Title: Rattus norvegicus Mbtps1 (Membrane-bound transcription factor site-1 protease)

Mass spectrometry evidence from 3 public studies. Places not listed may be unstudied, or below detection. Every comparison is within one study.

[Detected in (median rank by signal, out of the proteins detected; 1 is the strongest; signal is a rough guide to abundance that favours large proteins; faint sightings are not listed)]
- neurointermediate lobe of pituitary | no. 4400 of 7300 (2 studies, 4200 to 4600)

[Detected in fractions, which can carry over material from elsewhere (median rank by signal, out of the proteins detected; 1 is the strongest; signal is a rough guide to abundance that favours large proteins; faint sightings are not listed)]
- L6 myoblasts, membranes | no. 1500 of 6200 (1 study)

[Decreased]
- 1 day of differentiation vs undifferentiated myoblasts — membrane-enriched fraction of rat L6 myoblast cell line differentiated into myotubes — 1.4× (n=3)
- 3 days of differentiation vs undifferentiated myoblasts — membrane-enriched fraction of rat L6 myoblast cell line differentiated into myotubes — 2× (n=3)
- 7-day myotubes vs undifferentiated myoblasts — membrane-enriched fraction of rat L6 myoblast cell line differentiated into myotubes — 2.4× (n=3)